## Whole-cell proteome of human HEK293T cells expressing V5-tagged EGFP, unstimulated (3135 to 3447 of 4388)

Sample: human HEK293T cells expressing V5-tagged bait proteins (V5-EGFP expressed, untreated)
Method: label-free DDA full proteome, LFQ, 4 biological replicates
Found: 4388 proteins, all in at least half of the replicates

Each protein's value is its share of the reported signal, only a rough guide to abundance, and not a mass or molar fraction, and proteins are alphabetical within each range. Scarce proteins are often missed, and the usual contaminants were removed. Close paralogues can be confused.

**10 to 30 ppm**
Symbol,Protein name
ABCF3,ATP-binding cassette sub-family F member 3
ABHD12,Lysophosphatidylserine lipase ABHD12
ACADS,"Short-chain specific acyl-CoA dehydrogenase, mitochondrial"
ACSF2,"Medium-chain acyl-CoA ligase ACSF2, mitochondrial"
ACSL1,Long-chain-fatty-acid--CoA ligase 1
ACTR10,Actin-related protein 10
AGAP3,"Arf-GAP with GTPase, ANK repeat and PH domain-containing protein 3"
AGFG1,Arf-GAP domain and FG repeat-containing protein 1
AK6,Adenylate kinase isoenzyme 6
ALDH16A1,Aldehyde dehydrogenase family 16 member A1
ANKS1A,Ankyrin repeat and SAM domain-containing protein 1A
ANXA4,Annexin A4
AP1S2,AP-1 complex subunit sigma-2
APIP,Methylthioribulose-1-phosphate dehydratase
APOOL,MICOS complex subunit MIC27
APP,Amyloid-beta precursor protein
ARHGAP17,Rho GTPase-activating protein 17
ARHGEF7,Rho guanine nucleotide exchange factor 7
ARID4B,AT-rich interactive domain-containing protein 4B
ARL6IP4,ADP-ribosylation factor-like protein 6-interacting protein 4
ARL8A,ADP-ribosylation factor-like protein 8A
ARMC1,Armadillo repeat-containing protein 1
ASRGL1,Isoaspartyl peptidase/L-asparaginase
ATAD2B,ATPase family AAA domain-containing protein 2B
ATP2B4,Plasma membrane calcium-transporting ATPase 4
B4GAT1,"Beta-1,4-glucuronyltransferase 1"
BAIAP2L1,BAR/IMD domain-containing adapter protein 2-like 1
BCKDK,Branched-chain alpha-ketoacid dehydrogenase kinase
BET1,BET1 homolog
BICD2,Protein bicaudal D homolog 2
BLOC1S2,Biogenesis of lysosome-related organelles complex 1 subunit 2
BOD1,Biorientation of chromosomes in cell division protein 1
BORCS6,BLOC-1-related complex subunit 6
BRPF1,Peregrin
C1orf122,Uncharacterized protein C1orf122
CA8,Carbonic anhydrase-related protein
CAMK1,Calcium/calmodulin-dependent protein kinase type 1
CAND2,Cullin-associated NEDD8-dissociated protein 2
CASP3,Caspase-3
CCDC22,Coiled-coil domain-containing protein 22
CCDC97,Coiled-coil domain-containing protein 97
CD9,CD9 antigen
CDC20,Cell division cycle protein 20 homolog
CDK7,Cyclin-dependent kinase 7
CDKAL1,Threonylcarbamoyladenosine tRNA methylthiotransferase
CDYL,Chromodomain Y-like protein
CENPB,Major centromere autoantigen B
CENPT,Centromere protein T
CHCHD6,MICOS complex subunit MIC25
CHMP1A,Charged multivesicular body protein 1a
CHMP2A,Charged multivesicular body protein 2a
CHMP3,Charged multivesicular body protein 3
CHRAC1,Chromatin accessibility complex protein 1
CHTF18,Chromosome transmission fidelity protein 18 homolog
CIAO2B,Cytosolic iron-sulfur assembly component 2B
CLN6,Ceroid-lipofuscinosis neuronal protein 6
CLP1,Polyribonucleotide 5'-hydroxyl-kinase Clp1
CNOT3,CCR4-NOT transcription complex subunit 3
COG4,Conserved oligomeric Golgi complex subunit 4
COMMD2,COMM domain-containing protein 2
COQ6,"Ubiquinone biosynthesis monooxygenase COQ6, mitochondrial"
COX7A2L,"Cytochrome c oxidase subunit 7A2-like, mitochondrial"
CPS1,"Carbamoyl-phosphate synthase [ammonia], mitochondrial"
CPT1A,"Carnitine O-palmitoyltransferase 1, liver isoform"
CREB1/CREM,Cyclic AMP-responsive element-binding protein 1
CRYZL1,Quinone oxidoreductase-like protein 1
CUL4A,Cullin-4A
CUTC,Copper homeostasis protein cutC homolog
CXXC1,CXXC-type zinc finger protein 1
DACH1,Dachshund homolog 1
DDX28,Probable ATP-dependent RNA helicase DDX28
DDX55,ATP-dependent RNA helicase DDX55
DHPS,Deoxyhypusine synthase
DHTKD1,2-oxoadipate dehydrogenase complex component E1
DIAPH2,Protein diaphanous homolog 2
DIAPH3,Protein diaphanous homolog 3
DIP2B,Disco-interacting protein 2 homolog B
DNAAF10,Dynein axonemal assembly factor 10
DNAJC19,Mitochondrial import inner membrane translocase subunit TIM14
DPCD,Protein DPCD
DPH1,2-(3-amino-3-carboxypropyl)histidine synthase subunit 1
DPP9,Dipeptidyl peptidase 9
DUS3L,tRNA-dihydrouridine(47) synthase [NAD(P)(+)]-like
DVL2,Segment polarity protein dishevelled homolog DVL-2
ECSIT,"Evolutionarily conserved signaling intermediate in Toll pathway, mitochondrial"
EI24,Etoposide-induced protein 2.4 homolog
EPS15,Epidermal growth factor receptor substrate 15
ERBIN,Erbin
ERCC4,DNA repair endonuclease XPF
ERCC6L,DNA excision repair protein ERCC-6-like
EXOC1,Exocyst complex component 1
F11R,Junctional adhesion molecule A
FAM169A,Soluble lamin-associated protein of 75 kDa
FAM3C,Protein FAM3C
FAM91A1,Protein FAM91A1
FCF1,rRNA-processing protein FCF1 homolog
FDFT1,Squalene synthase
FHOD1,FH1/FH2 domain-containing protein 1
FOXRED1,FAD-dependent oxidoreductase domain-containing protein 1
FUCA1,Tissue alpha-L-fucosidase
FUCA2,Plasma alpha-L-fucosidase
FUNDC2,FUN14 domain-containing protein 2
FYTTD1,UAP56-interacting factor
GALNT1,Polypeptide N-acetylgalactosaminyltransferase 1
GATB,"Glutamyl-tRNA(Gln) amidotransferase subunit B, mitochondrial"
GCLC,Glutamate--cysteine ligase catalytic subunit
GDPD1,Lysophospholipase D GDPD1
GGPS1,Geranylgeranyl pyrophosphate synthase
GINS2,DNA replication complex GINS protein PSF2
GLG1,Golgi apparatus protein 1
GNG12,Guanine nucleotide-binding protein G(I)/G(S)/G(O) subunit gamma-12
GOPC,Golgi-associated PDZ and coiled-coil motif-containing protein
GOSR2,Golgi SNAP receptor complex member 2
GPALPP1,GPALPP motifs-containing protein 1
GPX8,Probable glutathione peroxidase 8
GSN,Gelsolin
GTF2E2,Transcription initiation factor IIE subunit beta
GTPBP3,"5-taurinomethyluridine-[tRNA] synthase subunit GTPB3, mitochondrial"
HDHD3,Haloacid dehalogenase-like hydrolase domain-containing protein 3
HSCB,Iron-sulfur cluster co-chaperone protein HscB
IFT74,Intraflagellar transport protein 74 homolog
INIP,SOSS complex subunit C
INTS9,Integrator complex subunit 9
IQGAP3,Ras GTPase-activating-like protein IQGAP3
KIDINS220,Kinase D-interacting substrate of 220 kDa
KIF14,Kinesin-like protein KIF14
KIN,DNA/RNA-binding protein KIN17
KRT8,"Keratin, type II cytoskeletal 8"
L1RE1,LINE-1 retrotransposable element ORF1 protein
LIPA,Lysosomal acid lipase/cholesteryl ester hydrolase
LLGL1,Lethal(2) giant larvae protein homolog 1
MAD1L1,Mitotic spindle assembly checkpoint protein MAD1
MAGED1,Melanoma-associated antigen D1
MAIP1,"m-AAA protease-interacting protein 1, mitochondrial"
MAP1LC3B/MAP1LC3B2/MAP1LC3A,Microtubule-associated protein 1 light chain 3 beta
MAP2K4,Dual specificity mitogen-activated protein kinase kinase 4
MAP2K7,Dual specificity mitogen-activated protein kinase kinase 7
MAPKAPK2,MAP kinase-activated protein kinase 2
MCRIP1,Mapk-regulated corepressor-interacting protein 1
MCU,"Calcium uniporter protein, mitochondrial"
MEAF6,Chromatin modification-related protein MEAF6
MECR,"Enoyl-[acyl-carrier-protein] reductase, mitochondrial"
MED14,Mediator of RNA polymerase II transcription subunit 14
MED18,Mediator of RNA polymerase II transcription subunit 18
MEMO1,Protein MEMO1
METTL15,12S rRNA N(4)-cytidine methyltransferase METTL15
METTL2B/METTL2A,tRNA N(3)-cytidine methyltransferase METTL2B
MIA2,Melanoma inhibitory activity protein 2
MICALL1,MICAL-like protein 1
MICU2,"Calcium uptake protein 2, mitochondrial"
MID1,E3 ubiquitin-protein ligase Midline-1
MINPP1,Multiple inositol polyphosphate phosphatase 1
MOCS2,Molybdopterin synthase catalytic subunit
MRFAP1,MORF4 family-associated protein 1
MRGBP,MRG/MORF4L-binding protein
MRPS16,Small ribosomal subunit protein bS16m
MSI1,RNA-binding protein Musashi homolog 1
MT-ND5,NADH-ubiquinone oxidoreductase chain 5
MTA3,Metastasis-associated protein MTA3
MTFP1,Mitochondrial fission process protein 1
MTMR1,Phosphatidylinositol-3-phosphate phosphatase MTMR1
MZT2B,Mitotic-spindle organizing protein 2B
NAF1,H/ACA ribonucleoprotein complex non-core subunit NAF1
NDUFAF1,"Complex I intermediate-associated protein 30, mitochondrial"
NDUFAF7,"Protein arginine methyltransferase NDUFAF7, mitochondrial"
NDUFB1,NADH dehydrogenase [ubiquinone] 1 beta subcomplex subunit 1
NELFE,Negative elongation factor E
NIT1,Deaminated glutathione amidase
NPC1,NPC intracellular cholesterol transporter 1
NT5C3B,7-methylguanosine phosphate-specific 5'-nucleotidase
NT5DC3,5'-nucleotidase domain-containing protein 3
NTHL1,Endonuclease III-like protein 1
NUB1,NEDD8 ultimate buster 1
NUDCD2,NudC domain-containing protein 2
NUDT15,Nucleotide triphosphate diphosphatase NUDT15
NUDT16,U8 snoRNA-decapping enzyme
NUP42,Nucleoporin NUP42
ODR4,Protein odr-4 homolog
OTUD6B,Deubiquitinase OTUD6B
OXSM,"3-oxoacyl-[acyl-carrier-protein] synthase, mitochondrial"
PAAF1,Proteasomal ATPase-associated factor 1
PANK4,4'-phosphopantetheine phosphatase
PCCB,"Propionyl-CoA carboxylase beta chain, mitochondrial"
PCNT,Pericentrin
PCYT1A,Choline-phosphate cytidylyltransferase A
PDK3,"[Pyruvate dehydrogenase (acetyl-transferring)] kinase isozyme 3, mitochondrial"
PDPR,"Pyruvate dehydrogenase phosphatase regulatory subunit, mitochondrial"
PHACTR4,Phosphatase and actin regulator 4
PHAX,Phosphorylated adapter RNA export protein
PHF14,PHD finger protein 14
PI4K2A,Phosphatidylinositol 4-kinase type 2-alpha
PM20D2,Xaa-Arg dipeptidase
PML,Protein PML
PNKP,Bifunctional polynucleotide phosphatase/kinase
POLR2D,DNA-directed RNA polymerase II subunit RPB4
POM121,Nuclear envelope pore membrane protein POM 121
PON2,Serum paraoxonase/arylesterase 2
POP4,Ribonuclease P protein subunit p29
POP7,Ribonuclease P protein subunit p20
PPM1B,Protein phosphatase 1B
PPP1R9B,Neurabin-2
PPP6C,Serine/threonine-protein phosphatase 6 catalytic subunit
PRKAA2,5'-AMP-activated protein kinase catalytic subunit alpha-2
PRKAB1,5'-AMP-activated protein kinase subunit beta-1
PRKCD,Protein kinase C delta type
PRPF39,Pre-mRNA-processing factor 39
PRUNE1,Exopolyphosphatase PRUNE1
PTPMT1,Phosphatidylglycerophosphatase and protein-tyrosine phosphatase 1
PURA,Transcriptional activator protein Pur-alpha
QTRT1,Queuine tRNA-ribosyltransferase catalytic subunit 1
RAB23,Ras-related protein Rab-23
RAB5A,Ras-related protein Rab-5A
RABGAP1,Rab GTPase-activating protein 1
RABGGTA,Geranylgeranyl transferase type-2 subunit alpha
RANGRF,Ran guanine nucleotide release factor
RARS2,"Probable arginine--tRNA ligase, mitochondrial"
RBM15B,Putative RNA-binding protein 15B
RBM7,RNA-binding protein 7
RBMS1,"RNA-binding motif, single-stranded-interacting protein 1"
RBPJ,Recombining binding protein suppressor of hairless
RBX1,E3 ubiquitin-protein ligase RBX1
RCC1L,RCC1-like G exchanging factor-like protein
REEP6,Receptor expression-enhancing protein 6
RETSAT,"All-trans-retinol 13,14-reductase"
RFX1,MHC class II regulatory factor RFX1
RLIG1,RNA ligase 1
RNASEH2B,Ribonuclease H2 subunit B
RNF138,E3 ubiquitin-protein ligase RNF138
RNF25,E3 ubiquitin-protein ligase RNF25
RP2,Protein XRP2
RPL22L1,Ribosomal protein eL22-like
RPTOR,Regulatory-associated protein of mTOR
RSL24D1,Probable ribosome biogenesis protein RLP24
RSRC2,Arginine/serine-rich coiled-coil protein 2
RTF2,Replication termination factor 2
SAP130,Histone deacetylase complex subunit SAP130
SCAMP4,Secretory carrier-associated membrane protein 4
SCLY,Selenocysteine lyase
SDR39U1,Epimerase family protein SDR39U1
SEL1L,Protein sel-1 homolog 1
SENP1,Sentrin-specific protease 1
SEPTIN6,Septin-6
SERPINB1,Leukocyte elastase inhibitor
SETD2,Histone-lysine N-methyltransferase SETD2
SETD3,Actin-histidine N-methyltransferase
SGSH,N-sulphoglucosamine sulphohydrolase
SLAIN1,SLAIN motif-containing protein 1
SLC25A20,Mitochondrial carnitine/acylcarnitine carrier protein
SLC37A4,Glucose-6-phosphate exchanger SLC37A4
SLC6A15,Sodium-dependent neutral amino acid transporter B(0)AT2
SLU7,Pre-mRNA-splicing factor SLU7
SNAP47,Synaptosomal-associated protein 47
SNIP1,Smad nuclear-interacting protein 1
SNTB2,Beta-2-syntrophin
SNX4,Sorting nexin-4
SNX9,Sorting nexin-9
SPAG5,Sperm-associated antigen 5
SPAG7,Sperm-associated antigen 7
SPATS2,Spermatogenesis-associated serine-rich protein 2
SPC25,Kinetochore protein Spc25
SPTY2D1,Protein SPT2 homolog
SQSTM1,Sequestosome-1
SRSF8,Serine/arginine-rich splicing factor 8
SSU72,RNA polymerase II subunit A C-terminal domain phosphatase SSU72
STAMBP,STAM-binding protein
STK24,Serine/threonine-protein kinase 24
SUGP1,SURP and G-patch domain-containing protein 1
SUN2,SUN domain-containing protein 2
TAB1,TGF-beta-activated kinase 1 and MAP3K7-binding protein 1
TAF4,Transcription initiation factor TFIID subunit 4
TAF6,Transcription initiation factor TFIID subunit 6
TARBP1,tRNA (guanosine(18)-2'-O)-methyltransferase TARBP1
TBC1D23,TBC1 domain family member 23
TFAP2A,Transcription factor AP-2-alpha
TFCP2,Alpha-globin transcription factor CP2
THOC7,THO complex subunit 7
TLE1,Transducin-like enhancer protein 1
TLK2,Serine/threonine-protein kinase tousled-like 2
TMEM165,Putative divalent cation/proton antiporter TMEM165
TMEM201,Transmembrane protein 201
TMEM30A,Cell cycle control protein 50A
TOPBP1,DNA topoisomerase 2-binding protein 1
TOR3A,Torsin-3A
TRABD,TraB domain-containing protein
TRAPPC5,Trafficking protein particle complex subunit 5
TRIM27,Zinc finger protein RFP
TRIP6,Thyroid receptor-interacting protein 6
TSC2,Tuberin
TSG101,Tumor susceptibility gene 101 protein
TTF2,Transcription termination factor 2
TTK,Dual specificity protein kinase TTK
TUBA1C,Tubulin alpha-1C chain
UBAC2,Ubiquitin-associated domain-containing protein 2
UBE2Q1,Ubiquitin-conjugating enzyme E2 Q1
UBE4B,Ubiquitin conjugation factor E4 B
UBR7,Putative E3 ubiquitin-protein ligase UBR7
UQCC1,Ubiquinol-cytochrome c reductase complex assembly factor 1
USP48,Ubiquitin carboxyl-terminal hydrolase 48
VPS11,Vacuolar protein sorting-associated protein 11 homolog
VPS13A,Intermembrane lipid transfer protein VPS13A
VPS26B,Vacuolar protein sorting-associated protein 26B
VPS4B,Vacuolar protein sorting-associated protein 4B
WASHC2A/WASHC2C,WASH complex subunit 2A
WDR11,WD repeat-containing protein 11
WDR73,Integrator complex assembly factor WDR73
WFS1,Wolframin
YIF1B,Protein YIF1B
ZBTB10,Zinc finger and BTB domain-containing protein 10
ZBTB33,Transcriptional regulator Kaiso
ZMYND8,MYND-type zinc finger-containing chromatin reader ZMYND8
ZNRD2,Protein ZNRD2
ZWINT,Outer kinetochore KNL1 complex subunit ZWINT
ZYG11B,Protein zyg-11 homolog B